# Caenorhabditis elegans RNA-binding protein NOB1 (CELE_Y54E10BR.4)

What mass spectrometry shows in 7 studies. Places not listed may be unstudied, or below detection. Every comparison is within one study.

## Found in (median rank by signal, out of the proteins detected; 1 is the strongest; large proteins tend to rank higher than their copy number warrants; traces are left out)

whole animal	rank 1800 of 6000 (1 study)
gonad	rank 1700 of 2500 (1 study)
whole body	rank 2400 of 4900 (2 studies, 1600 to 3100)
young adult	rank 3100 of 5200 (2 studies, 3000 to 3100)

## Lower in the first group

single whole adult Caenorhabditis elegans worms; adult day 10 vs adult day 5: 2x (n=10)
whole adult C. elegans worms; day 5 vs day 1 of adulthood, wild type: 1.6x (n=4)

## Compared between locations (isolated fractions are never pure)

Caenorhabditis elegans; gonad vs intestine, tissue pooled from five worms: 3.6x higher (n=4)